## Protein differences between human foreskin fibroblasts and iPSCs reprogrammed from them [1-306 of 4905]

The hi12 induced pluripotent stem cell line was reprogrammed from a commercial human foreskin fibroblast line, so the two share a genome. The iPSCs were kept on laminin-521 in defined, serum-free medium and the fibroblasts in serum-containing medium. Whole-cell proteomes were compared within one TMT multiplex.

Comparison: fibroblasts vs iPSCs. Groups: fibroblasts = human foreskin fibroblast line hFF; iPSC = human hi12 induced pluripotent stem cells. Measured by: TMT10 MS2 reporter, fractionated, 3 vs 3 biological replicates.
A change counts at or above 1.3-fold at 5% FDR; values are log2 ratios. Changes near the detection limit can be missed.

Of 7454 proteins tested, 2505 were higher and 2400 lower in “fibroblasts” than in “iPSC”.

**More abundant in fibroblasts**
{"Gene name": "CHRM2", "Log2 ratio": "+5.8"}
{"Gene name": "CDKN1A", "Log2 ratio": "+5.4"}
{"Gene name": "GREM1", "Log2 ratio": "+5.2"}
{"Gene name": "PTGS1", "Log2 ratio": "+5.2"}
{"Gene name": "SFXN3", "Log2 ratio": "+4.8"}
{"Gene name": "TMEM119", "Log2 ratio": "+4.6"}
{"Gene name": "IGFBP3", "Log2 ratio": "+4.5"}
{"Gene name": "NFIA", "Log2 ratio": "+4.5"}
{"Gene name": "SLC16A3", "Log2 ratio": "+4.5"}
{"Gene name": "ADIRF", "Log2 ratio": "+4.5"}
{"Gene name": "COL1A1", "Log2 ratio": "+4.4"}
{"Gene name": "GPNMB", "Log2 ratio": "+4.4"}
{"Gene name": "EHD2", "Log2 ratio": "+4.4"}
{"Gene name": "ALDH1L1", "Log2 ratio": "+4.4"}
{"Gene name": "FN1", "Log2 ratio": "+4.4"}
{"Gene name": "MBNL2", "Log2 ratio": "+4.4"}
{"Gene name": "ENG", "Log2 ratio": "+4.3"}
{"Gene name": "COMP", "Log2 ratio": "+4.3"}
{"Gene name": "TFPI", "Log2 ratio": "+4.3"}
{"Gene name": "DCLK2", "Log2 ratio": "+4.3"}
{"Gene name": "MVP", "Log2 ratio": "+4.2"}
{"Gene name": "P4HA2", "Log2 ratio": "+4.2"}
{"Gene name": "TGFBI", "Log2 ratio": "+4.2"}
{"Gene name": "IFI16", "Log2 ratio": "+4.2"}
{"Gene name": "CAVIN1", "Log2 ratio": "+4.2"}
{"Gene name": "CD44", "Log2 ratio": "+4.2"}
{"Gene name": "THBS1", "Log2 ratio": "+4.2"}
{"Gene name": "NRP1", "Log2 ratio": "+4.1"}
{"Gene name": "TNC", "Log2 ratio": "+4.1"}
{"Gene name": "PDE1C", "Log2 ratio": "+4.1"}
{"Gene name": "COL6A3", "Log2 ratio": "+4.1"}
{"Gene name": "GDF15", "Log2 ratio": "+4.1"}
{"Gene name": "TPRG1L", "Log2 ratio": "+4.1"}
{"Gene name": "SDSL", "Log2 ratio": "+4.1"}
{"Gene name": "ALDH1L2", "Log2 ratio": "+4.1"}
{"Gene name": "AHNAK", "Log2 ratio": "+4.0"}
{"Gene name": "SERPINB2", "Log2 ratio": "+4.0"}
{"Gene name": "CHCHD2/CHCHD2P9", "Log2 ratio": "+4.0"}
{"Gene name": "S100A6", "Log2 ratio": "+4.0"}
{"Gene name": "RCN3", "Log2 ratio": "+3.9"}
{"Gene name": "CAV1", "Log2 ratio": "+3.9"}
{"Gene name": "TXNIP", "Log2 ratio": "+3.9"}
{"Gene name": "EFEMP1", "Log2 ratio": "+3.9"}
{"Gene name": "MYOF", "Log2 ratio": "+3.9"}
{"Gene name": "S100A4", "Log2 ratio": "+3.9"}
{"Gene name": "ANPEP", "Log2 ratio": "+3.9"}
{"Gene name": "SGCD", "Log2 ratio": "+3.9"}
{"Gene name": "COL1A2", "Log2 ratio": "+3.9"}
{"Gene name": "FKBP9", "Log2 ratio": "+3.9"}
{"Gene name": "SQOR", "Log2 ratio": "+3.9"}
{"Gene name": "CTHRC1", "Log2 ratio": "+3.9"}
{"Gene name": "HSPB1", "Log2 ratio": "+3.9"}
{"Gene name": "SOAT1", "Log2 ratio": "+3.9"}
{"Gene name": "IGFBP7", "Log2 ratio": "+3.9"}
{"Gene name": "LGALS1", "Log2 ratio": "+3.9"}
{"Gene name": "LAMA4", "Log2 ratio": "+3.8"}
{"Gene name": "ALDH1A1", "Log2 ratio": "+3.8"}
{"Gene name": "FBN1", "Log2 ratio": "+3.8"}
{"Gene name": "LPXN", "Log2 ratio": "+3.8"}
{"Gene name": "SP100", "Log2 ratio": "+3.8"}
{"Gene name": "THSD4", "Log2 ratio": "+3.8"}
{"Gene name": "MBNL1", "Log2 ratio": "+3.8"}
{"Gene name": "CTSB", "Log2 ratio": "+3.8"}
{"Gene name": "SLC1A4", "Log2 ratio": "+3.8"}
{"Gene name": "AHNAK2", "Log2 ratio": "+3.8"}
{"Gene name": "MASP1", "Log2 ratio": "+3.7"}
{"Gene name": "MOXD1", "Log2 ratio": "+3.7"}
{"Gene name": "LUM", "Log2 ratio": "+3.7"}
{"Gene name": "IGFBP5", "Log2 ratio": "+3.7"}
{"Gene name": "GBP1", "Log2 ratio": "+3.7"}
{"Gene name": "OCC1", "Log2 ratio": "+3.7"}
{"Gene name": "CDC42EP5", "Log2 ratio": "+3.6"}
{"Gene name": "CCDC9B", "Log2 ratio": "+3.6"}
{"Gene name": "SERPINB8", "Log2 ratio": "+3.6"}
{"Gene name": "SIRPA", "Log2 ratio": "+3.6"}
{"Gene name": "IFIT2", "Log2 ratio": "+3.6"}
{"Gene name": "CASP1", "Log2 ratio": "+3.6"}
{"Gene name": "PRNP", "Log2 ratio": "+3.6"}
{"Gene name": "SH3KBP1", "Log2 ratio": "+3.6"}
{"Gene name": "LGALS3", "Log2 ratio": "+3.6"}
{"Gene name": "MGLL", "Log2 ratio": "+3.6"}
{"Gene name": "CD248", "Log2 ratio": "+3.6"}
{"Gene name": "HTRA1", "Log2 ratio": "+3.6"}
{"Gene name": "HLA-B", "Log2 ratio": "+3.6"}
{"Gene name": "POSTN", "Log2 ratio": "+3.6"}
{"Gene name": "COL15A1", "Log2 ratio": "+3.6"}
{"Gene name": "COL6A2", "Log2 ratio": "+3.5"}
{"Gene name": "TNS1", "Log2 ratio": "+3.5"}
{"Gene name": "WNT5A", "Log2 ratio": "+3.5"}
{"Gene name": "SCIN", "Log2 ratio": "+3.5"}
{"Gene name": "COPZ2", "Log2 ratio": "+3.5"}
{"Gene name": "CAPN2", "Log2 ratio": "+3.5"}
{"Gene name": "CD59", "Log2 ratio": "+3.5"}
{"Gene name": "PCOLCE", "Log2 ratio": "+3.5"}
{"Gene name": "RFTN1", "Log2 ratio": "+3.5"}
{"Gene name": "LTBP2", "Log2 ratio": "+3.5"}
{"Gene name": "VASN", "Log2 ratio": "+3.5"}
{"Gene name": "CEMIP", "Log2 ratio": "+3.5"}
{"Gene name": "OXTR", "Log2 ratio": "+3.5"}
{"Gene name": "LMNA", "Log2 ratio": "+3.5"}
{"Gene name": "DPP4", "Log2 ratio": "+3.5"}
{"Gene name": "LRRC15", "Log2 ratio": "+3.5"}
{"Gene name": "LMOD1", "Log2 ratio": "+3.4"}
{"Gene name": "FBN2", "Log2 ratio": "+3.4"}
{"Gene name": "MAP1A", "Log2 ratio": "+3.4"}
{"Gene name": "COL12A1", "Log2 ratio": "+3.4"}
{"Gene name": "NT5E", "Log2 ratio": "+3.4"}
{"Gene name": "PSG5", "Log2 ratio": "+3.4"}
{"Gene name": "TNFRSF11B", "Log2 ratio": "+3.4"}
{"Gene name": "ANXA4", "Log2 ratio": "+3.4"}
{"Gene name": "NDRG1", "Log2 ratio": "+3.4"}
{"Gene name": "CCDC80", "Log2 ratio": "+3.4"}
{"Gene name": "ITGB3", "Log2 ratio": "+3.4"}
{"Gene name": "CD63", "Log2 ratio": "+3.4"}
{"Gene name": "TGM2", "Log2 ratio": "+3.4"}
{"Gene name": "VIM", "Log2 ratio": "+3.4"}
{"Gene name": "PRKCE/PRKCH", "Log2 ratio": "+3.4"}
{"Gene name": "GBP2", "Log2 ratio": "+3.4"}
{"Gene name": "LOX", "Log2 ratio": "+3.4"}
{"Gene name": "MXRA7", "Log2 ratio": "+3.4"}
{"Gene name": "LIX1L", "Log2 ratio": "+3.4"}
{"Gene name": "GALNT5", "Log2 ratio": "+3.3"}
{"Gene name": "PDGFRB", "Log2 ratio": "+3.3"}
{"Gene name": "NNMT", "Log2 ratio": "+3.3"}
{"Gene name": "MXRA8", "Log2 ratio": "+3.3"}
{"Gene name": "AKR1C1/AKR1C4", "Log2 ratio": "+3.3"}
{"Gene name": "PRKG1", "Log2 ratio": "+3.3"}
{"Gene name": "FBLN2", "Log2 ratio": "+3.3"}
{"Gene name": "SERPINE1", "Log2 ratio": "+3.3"}
{"Gene name": "NCEH1", "Log2 ratio": "+3.3"}
{"Gene name": "RUNX2/RUNX3", "Log2 ratio": "+3.3"}
{"Gene name": "MSRB3", "Log2 ratio": "+3.3"}
{"Gene name": "ITGA3", "Log2 ratio": "+3.3"}
{"Gene name": "CAST", "Log2 ratio": "+3.3"}
{"Gene name": "CERCAM", "Log2 ratio": "+3.3"}
{"Gene name": "CRIM1", "Log2 ratio": "+3.3"}
{"Gene name": "RHOBTB3", "Log2 ratio": "+3.3"}
{"Gene name": "SCD5", "Log2 ratio": "+3.3"}
{"Gene name": "IFIT3", "Log2 ratio": "+3.3"}
{"Gene name": "PRKCA", "Log2 ratio": "+3.3"}
{"Gene name": "MRC2", "Log2 ratio": "+3.3"}
{"Gene name": "S100A11", "Log2 ratio": "+3.3"}
{"Gene name": "FMN2", "Log2 ratio": "+3.2"}
{"Gene name": "MYLK", "Log2 ratio": "+3.2"}
{"Gene name": "TMOD2", "Log2 ratio": "+3.2"}
{"Gene name": "NR2F2/NR2F1", "Log2 ratio": "+3.2"}
{"Gene name": "OPTN", "Log2 ratio": "+3.2"}
{"Gene name": "RAB32", "Log2 ratio": "+3.2"}
{"Gene name": "COL5A1", "Log2 ratio": "+3.2"}
{"Gene name": "FST", "Log2 ratio": "+3.2"}
{"Gene name": "ITGA4", "Log2 ratio": "+3.2"}
{"Gene name": "RUNX1", "Log2 ratio": "+3.2"}

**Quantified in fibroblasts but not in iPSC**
{"Gene": "ARID5B", "Replicates detected": "3/3"}
{"Gene": "MT2A", "Replicates detected": "3/3"}

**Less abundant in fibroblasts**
{"Gene": "SOX3", "Log2 ratio": -8.1}
{"Gene": "SLC7A3", "Log2 ratio": -6.5}
{"Gene": "GNA14", "Log2 ratio": -5.9}
{"Gene": "MT1H/MT1HL1", "Log2 ratio": -5.8}
{"Gene": "PKP3", "Log2 ratio": -4.7}
{"Gene": "TCEAL2", "Log2 ratio": -4.6}
{"Gene": "ATP1A3", "Log2 ratio": -4.6}
{"Gene": "ANOS1", "Log2 ratio": -4.4}
{"Gene": "EPCAM", "Log2 ratio": -4.4}
{"Gene": "GPM6B", "Log2 ratio": -4.4}
{"Gene": "PKP2", "Log2 ratio": -4.3}
{"Gene": "PRDM14", "Log2 ratio": -4.3}
{"Gene": "ZNF33B/ZNF33A", "Log2 ratio": -4.3}
{"Gene": "MT1X", "Log2 ratio": -4.2}
{"Gene": "LRRN1", "Log2 ratio": -4.1}
{"Gene": "DNMT3B", "Log2 ratio": -4.0}
{"Gene": "PPM1H", "Log2 ratio": -4.0}
{"Gene": "LRAT", "Log2 ratio": -4.0}
{"Gene": "HERC5", "Log2 ratio": -3.9}
{"Gene": "L1TD1", "Log2 ratio": -3.9}
{"Gene": "CDH3", "Log2 ratio": -3.9}
{"Gene": "SH3GL3", "Log2 ratio": -3.8}
{"Gene": "VSNL1", "Log2 ratio": -3.8}
{"Gene": "KLRG2", "Log2 ratio": -3.8}
{"Gene": "LAD1", "Log2 ratio": -3.8}
{"Gene": "CLDN6", "Log2 ratio": -3.8}
{"Gene": "CKMT1A", "Log2 ratio": -3.8}
{"Gene": "N4BP3", "Log2 ratio": -3.8}
{"Gene": "CDH1", "Log2 ratio": -3.7}
{"Gene": "SMPDL3B", "Log2 ratio": -3.7}
{"Gene": "ZNF483", "Log2 ratio": -3.7}
{"Gene": "ESRP1", "Log2 ratio": -3.7}
{"Gene": "F11R", "Log2 ratio": -3.7}
{"Gene": "RAP1GAP2", "Log2 ratio": -3.7}
{"Gene": "PCYT1B", "Log2 ratio": -3.7}
{"Gene": "FAM124A", "Log2 ratio": -3.7}
{"Gene": "DPPA4", "Log2 ratio": -3.7}
{"Gene": "GRB7", "Log2 ratio": -3.7}
{"Gene": "VIL1", "Log2 ratio": -3.6}
{"Gene": "VAMP8", "Log2 ratio": -3.6}
{"Gene": "SYN1", "Log2 ratio": -3.6}
{"Gene": "VANGL2", "Log2 ratio": -3.6}
{"Gene": "CRYM", "Log2 ratio": -3.6}
{"Gene": "DCAF15", "Log2 ratio": -3.5}
{"Gene": "PCDH1", "Log2 ratio": -3.5}
{"Gene": "SPP1", "Log2 ratio": -3.5}
{"Gene": "SOX2", "Log2 ratio": -3.5}
{"Gene": "HMGN5", "Log2 ratio": -3.5}
{"Gene": "HOOK1", "Log2 ratio": -3.5}
{"Gene": "ARID3B", "Log2 ratio": -3.4}
{"Gene": "CD74", "Log2 ratio": -3.4}
{"Gene": "FBXO2", "Log2 ratio": -3.4}
{"Gene": "ZSCAN10", "Log2 ratio": -3.4}
{"Gene": "POU5F1/POU5F1B", "Log2 ratio": -3.4}
{"Gene": "CRMP1", "Log2 ratio": -3.4}
{"Gene": "PALD1", "Log2 ratio": -3.4}
{"Gene": "ZNF90", "Log2 ratio": -3.4}
{"Gene": "LLGL2", "Log2 ratio": -3.3}
{"Gene": "CTTNBP2", "Log2 ratio": -3.3}
{"Gene": "LSR", "Log2 ratio": -3.3}
{"Gene": "FAM169A", "Log2 ratio": -3.3}
{"Gene": "PIPOX", "Log2 ratio": -3.3}
{"Gene": "ZNF589", "Log2 ratio": -3.3}
{"Gene": "TNFRSF8", "Log2 ratio": -3.3}
{"Gene": "CAMSAP3", "Log2 ratio": -3.3}
{"Gene": "NLGN4X/NLGN4Y", "Log2 ratio": -3.3}
{"Gene": "PROM1", "Log2 ratio": -3.2}
{"Gene": "NLRP2", "Log2 ratio": -3.2}
{"Gene": "SOX4", "Log2 ratio": -3.2}
{"Gene": "PIMREG", "Log2 ratio": -3.2}
{"Gene": "CDC7", "Log2 ratio": -3.2}
{"Gene": "CALB1", "Log2 ratio": -3.2}
{"Gene": "SPINT1", "Log2 ratio": -3.2}
{"Gene": "CDC6", "Log2 ratio": -3.2}
{"Gene": "C6orf132", "Log2 ratio": -3.2}
{"Gene": "BST2", "Log2 ratio": -3.2}
{"Gene": "SPINT2", "Log2 ratio": -3.2}
{"Gene": "CNMD", "Log2 ratio": -3.2}
{"Gene": "PRR5", "Log2 ratio": -3.1}
{"Gene": "ALPL", "Log2 ratio": -3.1}
{"Gene": "AASS", "Log2 ratio": -3.1}
{"Gene": "PLXDC2", "Log2 ratio": -3.1}
{"Gene": "DSG2", "Log2 ratio": -3.1}
{"Gene": "ESRP2", "Log2 ratio": -3.1}
{"Gene": "RLF", "Log2 ratio": -3.1}
{"Gene": "GYG2", "Log2 ratio": -3.1}
{"Gene": "GLDC", "Log2 ratio": -3.1}
{"Gene": "LIN28A", "Log2 ratio": -3.1}
{"Gene": "LCP1", "Log2 ratio": -3.1}
{"Gene": "RFWD3", "Log2 ratio": -3.0}
{"Gene": "AIF1L", "Log2 ratio": -3.0}
{"Gene": "GATM", "Log2 ratio": -3.0}
{"Gene": "PAIP2B", "Log2 ratio": -3.0}
{"Gene": "SYT6", "Log2 ratio": -3.0}
{"Gene": "ZC4H2", "Log2 ratio": -2.9}
{"Gene": "DSC2", "Log2 ratio": -2.9}
{"Gene": "IGSF1", "Log2 ratio": -2.9}
{"Gene": "PARD6B", "Log2 ratio": -2.9}
{"Gene": "CYP2S1", "Log2 ratio": -2.9}
{"Gene": "OIP5", "Log2 ratio": -2.9}
{"Gene": "KBTBD8", "Log2 ratio": -2.9}
{"Gene": "PIM2", "Log2 ratio": -2.9}
{"Gene": "CECR2", "Log2 ratio": -2.9}
{"Gene": "MTARC1", "Log2 ratio": -2.9}
{"Gene": "TMEFF1", "Log2 ratio": -2.9}
{"Gene": "TRIM6", "Log2 ratio": -2.9}
{"Gene": "PTPRZ1", "Log2 ratio": -2.8}
{"Gene": "A1BG", "Log2 ratio": -2.8}
{"Gene": "FHIP1A", "Log2 ratio": -2.8}
{"Gene": "CXADR", "Log2 ratio": -2.8}
{"Gene": "CGNL1", "Log2 ratio": -2.8}
{"Gene": "NUP210", "Log2 ratio": -2.8}
{"Gene": "MBP", "Log2 ratio": -2.8}
{"Gene": "CAPN6", "Log2 ratio": -2.8}
{"Gene": "HMGCS1", "Log2 ratio": -2.8}
{"Gene": "TRIM71", "Log2 ratio": -2.8}
{"Gene": "SALL2", "Log2 ratio": -2.8}
{"Gene": "TBPL1", "Log2 ratio": -2.7}
{"Gene": "GAP43", "Log2 ratio": -2.7}
{"Gene": "GALNT3", "Log2 ratio": -2.7}
{"Gene": "MYSM1", "Log2 ratio": -2.7}
{"Gene": "CGN", "Log2 ratio": -2.7}
{"Gene": "PLEKHA7", "Log2 ratio": -2.7}
{"Gene": "ANK3", "Log2 ratio": -2.7}
{"Gene": "ANXA3", "Log2 ratio": -2.7}
{"Gene": "SLC16A10", "Log2 ratio": -2.7}
{"Gene": "FABP7", "Log2 ratio": -2.7}
{"Gene": "KHDRBS2", "Log2 ratio": -2.7}
{"Gene": "ARHGEF16", "Log2 ratio": -2.6}
{"Gene": "CAMKV", "Log2 ratio": -2.6}
{"Gene": "DOCK4", "Log2 ratio": -2.6}
{"Gene": "ARG2", "Log2 ratio": -2.6}
{"Gene": "JARID2", "Log2 ratio": -2.6}
{"Gene": "HELLS", "Log2 ratio": -2.6}
{"Gene": "JPH1", "Log2 ratio": -2.6}
{"Gene": "KIF5C", "Log2 ratio": -2.6}
{"Gene": "SNURF", "Log2 ratio": -2.6}
{"Gene": "OCLN", "Log2 ratio": -2.6}
{"Gene": "RTKN", "Log2 ratio": -2.6}
{"Gene": "DNMT3A", "Log2 ratio": -2.6}
{"Gene": "IMPA2", "Log2 ratio": -2.6}
{"Gene": "RAB39B", "Log2 ratio": -2.6}
{"Gene": "LAMA5", "Log2 ratio": -2.6}
{"Gene": "RAB17", "Log2 ratio": -2.6}
{"Gene": "ZNF286A/ZNF286B", "Log2 ratio": -2.6}
{"Gene": "EPHA1", "Log2 ratio": -2.6}
{"Gene": "BSCL2", "Log2 ratio": -2.5}
{"Gene": "ZIC5", "Log2 ratio": -2.5}
{"Gene": "CCDC88C", "Log2 ratio": -2.5}
{"Gene": "RBM47", "Log2 ratio": -2.5}
{"Gene": "SEMA4D", "Log2 ratio": -2.5}
{"Gene": "CA14", "Log2 ratio": -2.5}

Fibroblasts carry far more extracellular matrix and matrix-processing proteins, such as type I collagen, fibronectin, tenascin, thrombospondin-1 and P4HA2. They also carry more of the cell-cycle inhibitor p21 (CDKN1A). Pluripotency-associated proteins such as PRDM14, DNMT3B, L1TD1, EPCAM and claudin-6 are much lower in the fibroblasts. Part of the difference may reflect the unlike culture media and substrates.